# Major facilitator superfamily domain containing 4B5 (Mfsd4b5), Mus musculus

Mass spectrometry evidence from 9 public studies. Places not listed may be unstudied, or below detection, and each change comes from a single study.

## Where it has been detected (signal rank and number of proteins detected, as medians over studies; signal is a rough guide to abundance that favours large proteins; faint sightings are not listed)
kidney tubules [#1500 of 6100 (2 studies)]
kidney [#1700 of 6200 (6 studies, 1400 to 2600)]
kidney glomerulus [#5800 of 8800 (1 study)]

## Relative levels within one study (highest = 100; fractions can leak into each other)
kidney 100, liver 14, brain 12
kidney 100, liver 14, brain 10

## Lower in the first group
unilateral ureteral obstruction vs sham operation [kidney of adult mice]: quantified only in Sham (n=5)

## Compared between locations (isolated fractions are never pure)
kidney vs brain [Mus musculus]: 8-fold higher (n=2)
kidney vs brain [Mus musculus]: 10-fold higher (n=2)